## Zea mays Chloroplast stem-loop binding protein of 41 kDa b chloroplastic (ZEAMMB73_Zm00001d035212) [K7V9I5]

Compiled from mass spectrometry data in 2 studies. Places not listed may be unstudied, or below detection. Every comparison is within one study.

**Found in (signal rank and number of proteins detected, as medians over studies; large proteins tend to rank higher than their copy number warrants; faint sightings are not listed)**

leaf — #430 of 1700 (1 study)

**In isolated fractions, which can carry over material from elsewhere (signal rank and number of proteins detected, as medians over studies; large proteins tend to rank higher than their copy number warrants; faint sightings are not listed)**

leaf, depleted of abundant proteins — #220 of 2100 (1 study)

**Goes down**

drought (10 days) vs well-watered, in inbred B73 [RuBisCO-depleted leaf extracts of maize inbred B73]: 3.5x (n=3)